Bos taurus PSMG1 (Proteasome assembly chaperone 1)

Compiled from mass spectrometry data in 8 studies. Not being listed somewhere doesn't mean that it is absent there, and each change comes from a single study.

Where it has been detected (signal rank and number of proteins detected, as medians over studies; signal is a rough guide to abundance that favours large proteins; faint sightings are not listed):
  granulosa cells  no. 890 of 4100 (1 study)
  sperm  no. 770 of 1700 (3 studies, 680 to 940)
  kidney  no. 2900 of 5200 (1 study)
  testis  no. 2800 of 4400 (1 study)
  myoblasts  no. 3000 of 4800 (1 study)

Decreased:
  conventional differentiation medium vs undifferentiated myoblasts in myoblast medium [primary bovine myoblast lines derived from skeletal muscle and expanded in culture]: 2x (n=2)

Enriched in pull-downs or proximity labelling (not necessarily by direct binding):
  MCP21 (anti-alpha2) pull-down vs OX8 control antibody pull-down [immunoprecipitates from bovine testis]: 55x (n=4)
  anti-alpha4s pull-down vs OX8 control antibody pull-down [immunoprecipitates from bovine testis]: 11x (n=4)